Title: Atg2b Autophagy-related protein 2 homolog B, Mus musculus

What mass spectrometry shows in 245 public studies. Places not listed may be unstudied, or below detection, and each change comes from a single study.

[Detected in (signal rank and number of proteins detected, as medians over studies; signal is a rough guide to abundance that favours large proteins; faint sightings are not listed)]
cortical GFP-negative cells — #110 of 3900 (2 studies, 91 to 130)
primary neurons — #1300 of 9200 (1 study)
thalamus — #1300 of 8800 (1 study)
lung fibroblasts — #1300 of 7100 (1 study)
B16-F10 cells — #1600 of 7400 (1 study)
mast cells — #1600 of 6600 (1 study)
spermatocytes — #1800 of 7000 (1 study)
E0771 cells — #1900 of 6000 (1 study)
reticulocytes — #1300 of 2700 (1 study)
prefrontal cortex — #1900 of 5600 (4 studies, 1400 to 2700)
small intestine — #2100 of 6900 (1 study)
Th17 cells — #2000 of 6000 (1 study)
hypothalamus — #2100 of 6300 (6 studies, 1800 to 3700)
corpus callosum — #1900 of 5100 (2 studies, 1800 to 1900)
MIN6 cells — #2400 of 8300 (1 study)
cerebral cortex — #2100 of 6500 (10 studies, middle half 1200 to 3000)
lymph node T cells — #2300 of 7000 (1 study)
Th2 cells — #2400 of 7200 (2 studies, 1800 to 3100)
cortical neurons (Mus musculus with West Nile virus) — #2100 of 4800 (1 study)
brain — #2300 of 5900 (30 studies, middle half 1500 to 2900)
spermatogonia — #2600 of 7300 (1 study)
N9 microglia — #2500 of 6300 (1 study)
B16 cells — #2300 of 5600 (1 study)
cortical neurons — #2400 of 5900 (4 studies, 2000 to 3100)
cultured hippocampal neurons — #2100 of 4400 (1 study)
cerebellum — #2600 of 6600 (5 studies, 1400 to 3600)
immortalized bone marrow-derived macrophages — #2200 of 4800 (2 studies, 930 to 3400)
activated CD4+ T cells — #2200 of 4600 (2 studies, 1600 to 2800)
midbrain — #2300 of 5100 (1 study)
hippocampus — #2300 of 5000 (25 studies, middle half 2000 to 2800)
ML-1 cells — #2800 of 7000 (1 study)
striatum — #2500 of 5700 (7 studies, 1200 to 3300)
round spermatids — #2600 of 6100 (2 studies, 2100 to 3100)
retina — #3000 of 7300 (3 studies, 1800 to 4400)
iKras PDAC cells — #2500 of 5100 (1 study)
activated B cells — #3100 of 7800 (2 studies, 2900 to 3400)
frontal cortex — #2600 of 5400 (2 studies, 2500 to 2700)
B cells — #2900 of 6800 (2 studies, 1800 to 4100)
RAW264.7 cells — #2100 of 3600 (2 studies, 900 to 3400)
olfactory bulb — #2600 of 5200 (2 studies, 2500 to 2700)
testis — #3000 of 6600 (6 studies, 740 to 4500)
Ba/F3 cells — #2800 of 5300 (2 studies, 2400 to 3100)
naive CD8+ T cells — #2500 of 4300 (1 study)
MutuDC cells — #3100 of 6400 (1 study)
dentate gyrus — #2700 of 4700 (1 study)
spinal cord neural stem cells — #2800 of 5400 (1 study)
ventral tegmental area — #2200 of 3200 (1 study)
neural retina — #3100 of 6200 (2 studies, 2700 to 3500)
posterior presomitic mesoderm — #3400 of 7400 (1 study)
embryo head — #3400 of 7400 (1 study)
kidney — #3400 of 7400 (3 studies, 2000 to 3700)
NIH-3T3 cells — #3300 of 6800 (3 studies, 1300 to 3500)
bone marrow inflammatory monocytes — #3300 of 6700 (1 study)
forebrain — #3500 of 7600 (1 study)
blood progenitor cells — #3700 of 8300 (1 study)
cortical astrocytes — #3300 of 6500 (1 study)
embryonic fibroblasts — #3500 of 7700 (7 studies, 2500 to 5800)
nucleus accumbens — #3000 of 5400 (1 study)
NSC-34 cells — #3300 of 6300 (1 study)
lung adenocarcinoma cells — #3100 of 5500 (1 study)
activated splenocytes — #3000 of 5000 (1 study)
glomeruli — #4100 of 9700 (1 study)
cancer-associated fibroblasts — #3100 of 5500 (1 study)
pancreatic islets — #3900 of 8400 (3 studies, 1500 to 4500)
Pfa1 cells — #2700 of 4100 (1 study)
CD4+ T cells — #3800 of 7400 (2 studies, 3300 to 4200)
lung — #3900 of 7700 (2 studies, 2100 to 5700)
spleen — #3700 of 7000 (4 studies, 2100 to 5600)
neocortex — #3200 of 5100 (1 study)
embryonic stem cells — #3400 of 6000 (12 studies, middle half 3100 to 4200)
bone marrow-derived macrophages — #4000 of 8000 (2 studies, 2900 to 5000)
hippocampal neurons — #3800 of 7300 (2 studies, 3100 to 4500)
liver — #3800 of 7300 (14 studies, middle half 2900 to 4200)
somites — #3900 of 7500 (1 study)
CD8+ T cells — #3800 of 7100 (6 studies, 2400 to 5000)
anterior presomitic mesoderm — #4000 of 7500 (1 study)
pancreatic cancer cells — #3900 of 7100 (1 study)
forebrain excitatory neurons — #3200 of 4700 (1 study)
brown adipose tissue — #3600 of 5600 (4 studies, 2600 to 4100)
pericytes — #3400 of 5000 (1 study)
γδT17 cells — #3700 of 6100 (1 study)
T cells — #4100 of 7400 (1 study)
immortalized macrophages — #3400 of 4900 (1 study)
gastruloids — #3600 of 5500 (1 study)
IMG microglial cells — #4300 of 7700 (2 studies, 4000 to 4600)
spleen B cells — #3800 of 5900 (2 studies, 3600 to 4000)
BV-2 cells — #3900 of 6200 (3 studies, 2800 to 3900)
fibroblasts — #4500 of 7900 (1 study)
cortex — #4100 of 6700 (1 study)
dorsal root ganglion — #4700 of 8800 (2 studies, 4500 to 5000)
embryo — #3900 of 5700 (1 study)
colon epithelial cells — #4500 of 7700 (1 study)
tenocytes — #4100 of 6200 (1 study)
C2C12 cells — #4600 of 7200 (1 study)
colon — #5000 of 8700 (2 studies, 4100 to 6000)
spinal cord macrophages — #4900 of 8400 (1 study)
hepatoma cells — #5100 of 8600 (1 study)
cytotoxic T cells — #4600 of 6700 (2 studies, 4400 to 4700)
podocytes — #4800 of 7400 (1 study)
kidney glomerulus — #5800 of 8800 (1 study)

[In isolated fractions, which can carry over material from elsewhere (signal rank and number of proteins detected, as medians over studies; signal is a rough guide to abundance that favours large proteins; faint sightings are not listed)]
liver, cytoplasm — #260 of 6600 (1 study)
Engelbreth-Holm-Swarm sarcoma, extracellular matrix — #150 of 1600 (1 study)
brain and spinal cord, myelin — #300 of 4400 (1 study)
cerebral cortex, synaptoneurosomes — #1100 of 8600 (1 study)
primary hepatocytes, culture medium — #720 of 2900 (1 study)
prefrontal cortex, synaptic membranes — #900 of 3100 (1 study)
primary myoblasts, cytoplasm — #1100 of 3800 (1 study)
hippocampus, cytosol — #1800 of 7800 (1 study)
cerebral cortex, cytosol — #1900 of 8200 (1 study)

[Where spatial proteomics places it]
cytoplasm (UniProt gives preautophagosomal structure membrane and lipid droplet) — liver

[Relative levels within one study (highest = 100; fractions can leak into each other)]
brain 100, liver 40, kidney 37
BV-2 cells 100, cultured microglia 15, microglia 3
brain 100, liver 51, kidney 42
dorsal spinal cord 100, dorsal root ganglion 37, sciatic nerve 25, paw skin 25

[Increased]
TLR9 ligand added vs none, in wild-type B cells stimulated with anti-IgM and anti-CD40 [splenic CD23+ B cells from mice, purified and stimulated in vitro]: 1.7× (n=4)
TLR9 ligand added vs none, in Rock1 knockout B cells stimulated with anti-IgM and anti-CD40 [splenic CD23+ B cells from mice, purified and stimulated in vitro]: 1.7× (n=4)
anti-CD40 + IL-4 (40 h) vs naive [B cells purified from lymph nodes of adult C57BL/6 mice]: 4.7× (n=3)
anti-IgM (40 h) vs naive [B cells purified from lymph nodes of adult C57BL/6 mice]: 2.4× (n=3)
anti-IgM + anti-CD40 (40 h) vs naive [B cells purified from lymph nodes of adult C57BL/6 mice]: 3.9× (n=3)
anti-IgM + anti-CD40 + IL-4 (40 h) vs naive [B cells purified from lymph nodes of adult C57BL/6 mice]: 5× (n=3)
anti-IgM + IL-4 (40 h) vs naive [B cells purified from lymph nodes of adult C57BL/6 mice]: 5.2× (n=3)
CD3/CD28 activation for 48 h vs non-stimulated, empty vector [primary CD4+ T cells from mice transduced with an empty vector]: 1.7× (n=4)
CD3/CD28 stimulation for 48 h vs not stimulated, Foxk1 knockout [CD8+ T cells from wild-type mice]: 2.7× (n=4)
day 3 vs day 0 of reprogramming, wild-type [mouse embryonic fibroblasts and early iPSC colonies during reprogramming with Yamanaka factors]: 2.3× (n=3)
day 3 vs day 0 of reprogramming, CYLD-deficient [mouse embryonic fibroblasts and early iPSC colonies during reprogramming with Yamanaka factors]: 2.1× (n=3)
LPS (24 h) vs untreated, in MARCKS knockout cells [immortalized mouse macrophages with CRISPR MARCKS knockout]: 1.6× (n=3)
Foxn1 overexpression vs GFP control, both in normoxia [cultured mouse keratinocytes co-cultured with dermal fibroblasts]: 2.1×
Foxn1 overexpression vs GFP control, both in hypoxia [cultured mouse keratinocytes co-cultured with dermal fibroblasts]: 2.3×
4F mini-oocytes (day 21) vs in vivo fully grown oocytes [oocyte-like cells (mini-oocytes) induced in culture from mouse embryonic stem cells vs fully grown oocytes collected from ovaries of mice]: 2.3× (n=3)
8F mini-oocytes (day 21) vs in vivo fully grown oocytes [oocyte-like cells (mini-oocytes) induced in culture from mouse embryonic stem cells vs fully grown oocytes collected from ovaries of mice]: 2.2× (n=3)
valinomycin with oleic acid vs valinomycin alone [mouse NIH-3T3 fibroblasts]: quantified only in Valinomycin + oleic acid (n=3)
beta-cell Vps41 knockout vs floxed control [pancreatic islets of female mice]: 1.9× (n=3)
Ube2h conditional knockout (Vav1-Cre) vs wild type [sorted blood reticulocytes of mice]: 1.4× (n=3)
Maea conditional knockout (Vav1-Cre) vs wild type [sorted blood reticulocytes of mice]: 1.5× (n=2)

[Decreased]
quizartinib (24 h) vs untreated [mouse Ba/F3 cells expressing FLT3-ITD with the insertion in the juxtamembrane domain]: 2.5× (n=4)
quizartinib (24 h) vs untreated [mouse Ba/F3 cells expressing FLT3-ITD with the insertion in the tyrosine kinase domain]: 2.2× (n=4)
48 h vs 0 h [mouse embryonic stem cell-derived gastruloids]: 1.7× (n=3)
72 h vs 0 h [mouse embryonic stem cell-derived gastruloids]: 1.9× (n=3)
96 h vs 0 h [mouse embryonic stem cell-derived gastruloids]: 2.3× (n=3)
120 h vs 0 h [mouse embryonic stem cell-derived gastruloids]: 2.9× (n=3)

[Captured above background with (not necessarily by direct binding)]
BirA*-GIT1 proximity labelling vs BirA* alone [streptavidin pull-downs of biotinylated proteins from mouse im-PSC-C2 pancreatic fibroblasts]: 2.6× (n=3)
TMEM192-3xHA anti-HA LysoIP vs untagged background, cells expressing human APOE3 [anti-HA lysosome immunoprecipitates from mouse Neuro-2a neuroblastoma cells]: 57× (n=3)
Advillin-Cre TurboID vs Cre-negative control, both given biotin water [streptavidin pull-downs from plantar paw skin of adult mice fed biotin water]: quantified only in TurboID peripheral terminals (n=9)
R3 peptide pull-down vs A3 control peptide pull-down [pull-downs with biotinylated peptides from sciatic nerve axoplasm of mice]: quantified only in R3 peptide (n=3)
Anxa1-Cre APEX2 pull-down vs Cre-negative control, Lrrk2 G2019S vehicle [streptavidin pull-downs of APEX2-biotinylated proteins from the striatum of adult mice with Anxa1-Cre-targeted dopamine axons]: 7.4× (n=3)

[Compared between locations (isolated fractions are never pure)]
isolated brain endothelial cells vs full brain tissue [Mus musculus]: 23× lower (n=4)
GFP-positive interneurons vs GFP-negative cells, both from sham mice [Mus musculus]: 2.3× lower (n=6)
dorsal spinal cord vs dorsal root ganglia [Mus musculus]: 2.7× higher (n=6)
kidney vs brain [Mus musculus]: 2.7× lower (n=2)
kidney vs brain [Mus musculus]: 2.4× lower (n=2)
liver vs brain [Mus musculus]: 2.5× lower (n=2)
liver vs brain [Mus musculus]: 2× lower (n=2)

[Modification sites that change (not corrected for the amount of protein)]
S1003 phosphorylation (Q80XK6): 4OHT induction of cRAF-ErT2 (2 h) vs non-induced, both with DMSO [Erk1-knockout, Erk2-null mouse embryonic stem cells expressing analogue-sensitive Erk2 Q103A and inducible cRAF-ErT2]: 1.7× higher (n=3)
S1159 phosphorylation (Q80XK6): pilocarpine-induced status epilepticus vs mock treatment, both 4 h after, diazepam given to both [hippocampus of adult male C57BL/6N mice]: 1.7× higher (n=4)
S1571 phosphorylation (Q80XK6): insulin (100 nM, 10 min) vs no insulin, in control cells [mouse 3T3-L1 adipocytes differentiated in culture]: 2× higher (n=6)
S1571 phosphorylation (Q80XK6): insulin (100 nM, 10 min) vs no insulin, in dexamethasone-treated cells [mouse 3T3-L1 adipocytes differentiated in culture]: 2.9× higher (n=4)
S1571 phosphorylation (Q80XK6): insulin (100 nM, 10 min) vs no insulin, in MPQ-treated cells [mouse 3T3-L1 adipocytes differentiated in culture]: 2.6× higher (n=4)
S1571 phosphorylation (Q80XK6): insulin (100 nM, 10 min) vs no insulin, in antimycin A-treated cells [mouse 3T3-L1 adipocytes differentiated in culture]: 2.5× higher (n=4); this study has 2 more such comparisons
S1571 phosphorylation (Q80XK6): ruxolitinib and EPO vs EPO alone, wild-type JAK2 [mouse Ba/F3 pro-B cells expressing JAK2]: 2.5× lower (n=4)
S1571 phosphorylation (Q80XK6): quizartinib (24 h) vs untreated [mouse Ba/F3 cells expressing FLT3-ITD with the insertion in the tyrosine kinase domain]: 2.5× lower (n=4)
S1571 phosphorylation (Q80XK6): 32 °C vs 37 °C, both in 350 mOsm/l medium [quiescent primary lung fibroblasts from mice, grown to confluence in culture]: 1.5× lower (n=2)
S1581 phosphorylation (Q80XK6): Ybx1 shRNA knockdown vs non-targeting shRNA [mouse Ba/F3 pro-B cells expressing JAK2 V617F]: 1.7× lower (n=4)
S1741 phosphorylation (Q80XK6): insulin stimulation vs no insulin, both untreated [3T3-L1 adipocytes differentiated in culture from fibroblasts]: 3.9× higher (n=4)
S1741 phosphorylation (Q80XK6): insulin (100 nM, 10 min) vs no insulin, in control cells [mouse 3T3-L1 adipocytes differentiated in culture]: 3.2× higher (n=6)
S1741 phosphorylation (Q80XK6): insulin (100 nM, 10 min) vs no insulin, in dexamethasone-treated cells [mouse 3T3-L1 adipocytes differentiated in culture]: 3.4× higher (n=4)
S1741 phosphorylation (Q80XK6): insulin (100 nM, 10 min) vs no insulin, in MPQ-treated cells [mouse 3T3-L1 adipocytes differentiated in culture]: 4.1× higher (n=4)
S1741 phosphorylation (Q80XK6): insulin (100 nM, 10 min) vs no insulin, in antimycin A-treated cells [mouse 3T3-L1 adipocytes differentiated in culture]: 3.6× higher (n=4); this study has 3 more such comparisons
S1741 phosphorylation (Q80XK6): JAK2 V617F vs wild-type JAK2, both untreated [mouse Ba/F3 pro-B cells expressing JAK2]: 2.2× higher (n=4)
S1741 phosphorylation (Q80XK6): EPO vs untreated, wild-type JAK2 [mouse Ba/F3 pro-B cells expressing JAK2]: 3× higher (n=4)
S1741 phosphorylation (Q80XK6): ruxolitinib and EPO vs EPO alone, wild-type JAK2 [mouse Ba/F3 pro-B cells expressing JAK2]: 3.4× lower (n=4)
S1741 phosphorylation (Q80XK6): Ybx1 shRNA knockdown vs non-targeting shRNA [mouse Ba/F3 pro-B cells expressing JAK2 V617F]: 1.7× lower (n=4)
S1741 phosphorylation (Q80XK6): quizartinib (24 h) vs untreated [mouse Ba/F3 cells expressing FLT3-ITD with the insertion in the juxtamembrane domain]: 4.8× lower (n=4)
S1741 phosphorylation (Q80XK6): quizartinib (24 h) vs untreated [mouse Ba/F3 cells expressing FLT3-ITD with the insertion in the tyrosine kinase domain]: 4.4× lower (n=4)
S1741 phosphorylation (Q80XK6): 30 min of epiblast-like cell induction vs untreated [mouse embryonic stem cells (E14TG2a) differentiated towards epiblast-like cells]: 2.8× higher (n=4)
S1741 phosphorylation (Q80XK6): 1 h of epiblast-like cell induction vs untreated [mouse embryonic stem cells (E14TG2a) differentiated towards epiblast-like cells]: 2.9× higher (n=4)
S1741 phosphorylation (Q80XK6): 72 h of epiblast-like cell induction vs untreated [mouse embryonic stem cells (E14TG2a) differentiated towards epiblast-like cells]: 2× higher (n=4)
S1741 phosphorylation (UID12371): 1 Gy X-rays vs unirradiated, 5 min after irradiation [mouse IB10 embryonic stem cells]: 2.3× higher (n=6)
S1755 phosphorylation (Q80XK6): high KCl (56 mM, 5 min) vs low KCl (5.6 mM, 5 min) [cultured hippocampal neurons from mouse embryos (DIV21)]: 1.6× higher (n=4)
S1773 phosphorylation (Q80XK6): high KCl (56 mM, 5 min) vs low KCl (5.6 mM, 5 min) [cultured hippocampal neurons from mouse embryos (DIV21)]: 3.8× lower (n=4)
S240 phosphorylation (Q80XK6): JAK2 V617F vs wild-type JAK2, both untreated [mouse Ba/F3 pro-B cells expressing JAK2]: 1.8× higher (n=4)
S240 phosphorylation (Q80XK6): quizartinib (24 h) vs untreated [mouse Ba/F3 cells expressing FLT3-ITD with the insertion in the juxtamembrane domain]: 1.6× lower (n=4)
S240 phosphorylation (Q80XK6): 30 min of epiblast-like cell induction vs untreated [mouse embryonic stem cells (E14TG2a) differentiated towards epiblast-like cells]: 2.8× higher (n=4)
S240 phosphorylation (Q80XK6): 1 h of epiblast-like cell induction vs untreated [mouse embryonic stem cells (E14TG2a) differentiated towards epiblast-like cells]: 3× higher (n=4)
S240 phosphorylation (Q80XK6): 6 h of epiblast-like cell induction vs untreated [mouse embryonic stem cells (E14TG2a) differentiated towards epiblast-like cells]: 2.6× higher (n=4)
S240 phosphorylation (Q80XK6): 72 h of epiblast-like cell induction vs untreated [mouse embryonic stem cells (E14TG2a) differentiated towards epiblast-like cells]: 3× higher (n=4)
S240 and/or S255 phosphorylation (Q80XK6): 450 mOsm/l medium vs 350 mOsm/l control, both at 37 °C [quiescent primary lung fibroblasts from mice, grown to confluence in culture]: 1.4× higher (n=2)
S255 phosphorylation (Q80XK6): insulin stimulation vs no insulin, both untreated [3T3-L1 adipocytes differentiated in culture from fibroblasts]: 2.2× higher (n=4)
S255 phosphorylation (Q80XK6): ruxolitinib and EPO vs EPO alone, wild-type JAK2 [mouse Ba/F3 pro-B cells expressing JAK2]: 2.6× lower (n=4)
S255 phosphorylation (Q80XK6): 4OHT induction of cRAF-ErT2 (2 h) vs non-induced, both with DMSO [Erk1-knockout, Erk2-null mouse embryonic stem cells expressing analogue-sensitive Erk2 Q103A and inducible cRAF-ErT2]: 3.8× higher (n=3)
S255 phosphorylation (Q80XK6): high KCl (56 mM, 5 min) vs low KCl (5.6 mM, 5 min) [cultured hippocampal neurons from mouse embryos (DIV21)]: 1.5× lower (n=4)
S379 phosphorylation (Q80XK6): chronic insulin vs untreated, both insulin-stimulated [mouse 3T3-L1 adipocytes differentiated in culture]: 6.5× lower (n=4)
S379 phosphorylation (Q80XK6): 450 mOsm/l medium vs 350 mOsm/l control, both at 37 °C [quiescent primary lung fibroblasts from mice, grown to confluence in culture]: 1.6× higher (n=2)
S379 phosphorylation (Q80XK6): 32 °C vs 37 °C, both in 350 mOsm/l medium [quiescent primary lung fibroblasts from mice, grown to confluence in culture]: 2× lower (n=2)
S381 phosphorylation (Q80XK6): 4OHT induction of cRAF-ErT2 (2 h) vs non-induced, both with DMSO [Erk1-knockout, Erk2-null mouse embryonic stem cells expressing analogue-sensitive Erk2 Q103A and inducible cRAF-ErT2]: 4.1× higher (n=3)
S381 phosphorylation (Q80XK6): 1-NM-PP1 vs DMSO pretreatment, both with 4OHT induction [Erk1-knockout, Erk2-null mouse embryonic stem cells expressing analogue-sensitive Erk2 Q103A and inducible cRAF-ErT2]: 2.3× lower (n=3)
S385 phosphorylation (Q80XK6): 32 °C vs 37 °C, both in 350 mOsm/l medium [quiescent primary lung fibroblasts from mice, grown to confluence in culture]: 1.4× lower (n=2)
S400 phosphorylation (Q80XK6): 32 °C vs 37 °C, both in 350 mOsm/l medium [quiescent primary lung fibroblasts from mice, grown to confluence in culture]: 1.5× lower (n=2)
S484 phosphorylation (Q80XK6): Ybx1 shRNA knockdown vs non-targeting shRNA [mouse Ba/F3 pro-B cells expressing JAK2 V617F]: 2.6× lower (n=4)
S494 phosphorylation (Q80XK6): EPO vs untreated, wild-type JAK2 [mouse Ba/F3 pro-B cells expressing JAK2]: 3.4× higher (n=4)
S494 phosphorylation (Q80XK6): ruxolitinib and EPO vs EPO alone, wild-type JAK2 [mouse Ba/F3 pro-B cells expressing JAK2]: 4× lower (n=4)
S496 phosphorylation (Q80XK6): BCNU and auranofin (2 h) vs untreated, both without insulin [3T3-L1 adipocytes differentiated in culture from fibroblasts]: 2.1× higher (n=4)
S496 phosphorylation (Q80XK6): insulin stimulation vs no insulin, both untreated [3T3-L1 adipocytes differentiated in culture from fibroblasts]: 1.9× higher (n=4)
S496 phosphorylation (Q80XK6): insulin (100 nM, 10 min) vs no insulin, in control cells [mouse 3T3-L1 adipocytes differentiated in culture]: 1.7× higher (n=6)
S496 phosphorylation (Q80XK6): insulin (100 nM, 10 min) vs no insulin, in dexamethasone-treated cells [mouse 3T3-L1 adipocytes differentiated in culture]: 1.6× higher (n=4)
S496 phosphorylation (Q80XK6): insulin (100 nM, 10 min) vs no insulin, in TNF-treated cells [mouse 3T3-L1 adipocytes differentiated in culture]: 1.7× higher (n=4)
S496 phosphorylation (Q80XK6): insulin (100 nM, 10 min) vs no insulin, in MPQ-treated cells [mouse 3T3-L1 adipocytes differentiated in culture]: 1.6× higher (n=4); this study has 4 more such comparisons
S496 phosphorylation (Q80XK6): EPO vs untreated, wild-type JAK2 [mouse Ba/F3 pro-B cells expressing JAK2]: 3.2× higher (n=4)
S496 phosphorylation (Q80XK6): ruxolitinib and EPO vs EPO alone, wild-type JAK2 [mouse Ba/F3 pro-B cells expressing JAK2]: 3.6× lower (n=4)
S496 phosphorylation (Q80XK6): quizartinib (24 h) vs untreated [mouse Ba/F3 cells expressing FLT3-ITD with the insertion in the juxtamembrane domain]: 2.3× lower (n=4)
S496 phosphorylation (Q80XK6): quizartinib (24 h) vs untreated [mouse Ba/F3 cells expressing FLT3-ITD with the insertion in the tyrosine kinase domain]: 2.2× lower (n=4)
S496 phosphorylation (Q80XK6): P301S (PS19) tauopathy model vs wild type [brain (anterior left hemisphere) of mice]: 1.7× higher (n=4)
S496 phosphorylation (Q80XK6): 4OHT induction of cRAF-ErT2 (2 h) vs non-induced, both with DMSO [Erk1-knockout, Erk2-null mouse embryonic stem cells expressing analogue-sensitive Erk2 Q103A and inducible cRAF-ErT2]: 1.6× higher (n=3)
S496 phosphorylation (Q80XK6): 1-NM-PP1 vs DMSO pretreatment, both with 4OHT induction [Erk1-knockout, Erk2-null mouse embryonic stem cells expressing analogue-sensitive Erk2 Q103A and inducible cRAF-ErT2]: 1.6× lower (n=3)
S496 phosphorylation (Q80XK6): 450 mOsm/l medium vs 350 mOsm/l control, both at 37 °C [quiescent primary lung fibroblasts from mice, grown to confluence in culture]: 1.5× higher (n=2)
S885 phosphorylation (Q80XK6): insulin stimulation vs no insulin, both untreated [3T3-L1 adipocytes differentiated in culture from fibroblasts]: 9.7× higher (n=4)
S885 phosphorylation (Q80XK6): 450 mOsm/l medium vs 350 mOsm/l control, both at 37 °C [quiescent primary lung fibroblasts from mice, grown to confluence in culture]: 1.4× higher (n=2)
S885 phosphorylation (Q80XK6): 32 °C vs 37 °C, both in 350 mOsm/l medium [quiescent primary lung fibroblasts from mice, grown to confluence in culture]: 1.5× lower (n=2)
T1570 phosphorylation (Q80XK6): EPO vs untreated, wild-type JAK2 [mouse Ba/F3 pro-B cells expressing JAK2]: 1.7× higher (n=4)
T1570 phosphorylation (Q80XK6): ruxolitinib and EPO vs EPO alone, wild-type JAK2 [mouse Ba/F3 pro-B cells expressing JAK2]: 2.3× lower (n=4)
T398 phosphorylation (Q80XK6): 32 °C vs 37 °C, both in 350 mOsm/l medium [quiescent primary lung fibroblasts from mice, grown to confluence in culture]: 2× lower (n=2)
T398 phosphorylation (Q80XK6): norepinephrine (30 min) vs untreated [isolated pancreatic islets of mice]: 1.7× lower (n=3)